**essD – Type VII secretion system protein EssD, Staphylococcus aureus**

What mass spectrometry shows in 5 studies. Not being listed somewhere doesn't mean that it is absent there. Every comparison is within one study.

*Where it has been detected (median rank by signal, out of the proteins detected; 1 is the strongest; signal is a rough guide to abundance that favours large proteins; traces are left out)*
cultured cells: #960 of 1900 (1 study)

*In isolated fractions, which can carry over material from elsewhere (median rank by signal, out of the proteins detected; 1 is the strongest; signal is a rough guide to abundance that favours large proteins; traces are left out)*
cultured cells, culture medium: #280 of 1400 (1 study)

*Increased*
6 h vs 3 h of growth, in secreted proteins from Staphylococcus aureus USA300 LAC cultures grown in TSB: 2.4-fold (n=4)
cefazolin (16 µg/mL) vs untreated, in Staphylococcus aureus USA300 JE2 cultures in BHI broth: quantified only in cefazolin (n=3)
growth in milk vs growth on BHI, in Staphylococcus aureus JE2 (MRSA) cultures grown on agar: quantified only in Milk (n=5)
growth in milk vs growth on bovine serum, in Staphylococcus aureus JE2 (MRSA) cultures grown on agar: 6.1-fold (n=5)

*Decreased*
monensin-resistant mutant 2 vs susceptible parent strain, in Staphylococcus aureus USA300 JE2 strains grown in Mueller-Hinton broth: 1.8-fold (n=2)
monensin-resistant mutant 3 vs susceptible parent strain, in Staphylococcus aureus USA300 JE2 strains grown in Mueller-Hinton broth: 2.2-fold (n=2)
monensin-resistant mutant 4 vs susceptible parent strain, in Staphylococcus aureus USA300 JE2 strains grown in Mueller-Hinton broth: 1.5-fold (n=2)
6 µM L15 (5 h) vs DMSO, in Staphylococcus aureus USA300 Lac (JE2) cells: 1.6-fold (n=4)
16 h vs 3 h of growth, in cells of Staphylococcus aureus USA300 LAC grown in TSB: 2.1-fold (n=4)